# SSHG_04366 – Uncharacterized protein, Streptomyces albus

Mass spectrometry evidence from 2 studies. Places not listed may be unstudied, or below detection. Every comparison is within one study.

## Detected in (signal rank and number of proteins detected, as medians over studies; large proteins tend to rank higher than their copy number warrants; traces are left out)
- cultured cells | rank 650 of 2200 (1 study)

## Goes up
- engineered strain QD31 vs control strain — Streptomyces albus cells — 2.1x (n=3)
- 3 copies of CYP119 vs control strain without CYP119 — Streptomyces albus cultures grown in test tubes for 1 day — 3x (n=6)